**Urad (2-oxo-4-hydroxy-4-carboxy-5-ureidoimidazoline decarboxylase), Mus musculus**

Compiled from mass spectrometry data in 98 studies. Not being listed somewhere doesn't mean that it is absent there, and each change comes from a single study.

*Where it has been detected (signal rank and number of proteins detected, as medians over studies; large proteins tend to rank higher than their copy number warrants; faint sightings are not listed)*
* liver | rank 1100 of 4600 (90 studies, middle half 900 to 1600)
* hepatocytes | rank 1100 of 3900 (5 studies, 190 to 3000)
* primary hepatocytes | rank 1400 of 4900 (2 studies, 480 to 2400)

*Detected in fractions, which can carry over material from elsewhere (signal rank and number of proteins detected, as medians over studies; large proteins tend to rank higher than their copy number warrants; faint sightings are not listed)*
* primary hepatocytes, culture medium | rank 700 of 2900 (1 study)
* liver, extracellular matrix | rank 690 of 2800 (1 study)
* liver, nuclear extract | rank 1100 of 6500 (1 study)
* liver, cytoplasm | rank 1200 of 6600 (1 study)
* liver, post-nuclear supernatant | rank 970 of 3800 (1 study)

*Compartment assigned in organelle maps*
* cytoplasm (UniProt gives peroxisome) | liver

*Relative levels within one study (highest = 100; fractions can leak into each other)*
* liver 100, brain 11, kidney 8
* liver 100

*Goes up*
* Apc/Smad4 intestinal cancer cachexia vs wild-type littermates, females [liver of C57BL/6N-background mice]: 1.8-fold (n=2)
* Apc/Smad4 intestinal cancer cachexia vs wild-type littermates, males [liver of C57BL/6N-background mice]: 1.8-fold (n=2)
* SEKI melanoma xenograft cachexia vs tumour-free controls, females [liver of BALB/c nude mice]: 1.4-fold (n=2)
* SEKI melanoma xenograft cachexia vs tumour-free controls, males [liver of BALB/c nude mice]: 1.6-fold (n=2)
* Fbxl4 knockout vs wild type [liver of 1-year-old mice]: 1.3-fold (n=3)
* NPLC0393 vs no NPLC0393, both with CCl4 [liver of male C57BL/6 mice]: 1.4-fold (n=3)
* 4 weeks vs 1 week of age [liver of C57BL/6J mice]: 1.8-fold (n=10)
* cold (5 °C) vs thermoneutral (30 °C), 3 weeks [liver of male C57BL/6J mice]: 1.6-fold (n=8)
* p62 T352A knock-in vs p62 wild type, both with hepatocyte Atg7 knockout [cytoplasmic fraction of livers from 3-month-old C57BL/6 mice]: 3.9-fold
* C26 tumour-bearing cachexia vs PBS control, both vehicle-treated [liver of adult male CD2F1 mice]: 1.7-fold (n=4)
* treadmill exercise training vs sedentary, both on a high-fat diet [liver of mice]: 2.7-fold (n=8)

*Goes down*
* DEN-induced tumor vs saline-treated liver [mitochondria isolated from liver of adult C3H/HeJ mice]: 4-fold (n=8)
* DEN-induced tumor vs nontumor tissue of DEN-treated mice [mitochondria isolated from liver of adult C3H/HeJ mice]: 3.2-fold (n=9)
* hepatocyte-specific HyD-LIR-Venus expression (Alb-Cre) vs HyD-LIR flox/flox control without Cre [livers of 5-week-old HyD-LIR flox/flox mice]: 4.5-fold
* CCl4 vs olive oil control [liver of male C57BL/6 mice]: 1.6-fold (n=3)
* high-fat diet alternating with ketogenic diet vs high-fat diet alone [liver of adult male C57BL/6J mice]: 1.7-fold (n=2)
* hepatocyte GR knockout vs GFP control, unfed at zeitgeber time 12 [liver of adult Nr3c1 fl/fl mice]: 1.7-fold (n=6)
* hepatocyte GR knockout vs GFP control, fed at zeitgeber time 18 [liver of adult Nr3c1 fl/fl mice]: 1.9-fold (n=6)
* hepatocyte Tsc1 knockout with RagA GTP vs wild type [livers of adult female mice after 24 h fasting]: 1.4-fold (n=4)
* advanced NASH (fibrotic) vs normal [liver of mice]: 1.5-fold (n=8)
* hepatocyte-specific Atg7 knockout vs control [cytoplasmic fraction of livers from 3-month-old C57BL/6 mice]: 3.8-fold
* fast food-mimicking diet vs low-fat diet, both at 22 °C for 24 weeks [liver of adult male mice]: 2.1-fold (n=6)
* high-fat diet vs normal chow diet [liver of mice]: 3.7-fold (n=8)
* 24 h 2D culture of primary hepatocytes vs whole liver [primary hepatocytes isolated from liver of adult male C57BL/6NTac mice and 2D-cultured vs liver of adult male C57BL/6NTac mice]: 3.3-fold (n=8)

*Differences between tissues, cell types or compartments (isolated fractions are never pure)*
* kidney vs liver, ZT4 [Mus musculus nuclear extract]: quantified only in Liver ZT4 (n=3)
* kidney vs liver, ZT7 [Mus musculus nuclear extract]: quantified only in Liver ZT7 (n=3)
* kidney vs liver, ZT10 [Mus musculus nuclear extract]: quantified only in Liver ZT10 (n=3)
* lobule layer 8 vs lobule layer 1 [hepatocytes sorted by CD73 and E-cadherin from mouse liver]: 2.7-fold higher (n=5)
* liver vs brain [Mus musculus]: 8.7-fold higher (n=2)
* lung vs liver, ZT7 [Mus musculus nuclear extract]: quantified only in Liver ZT7 (n=3)
* lung vs liver, ZT10 [Mus musculus nuclear extract]: quantified only in Liver ZT10 (n=3)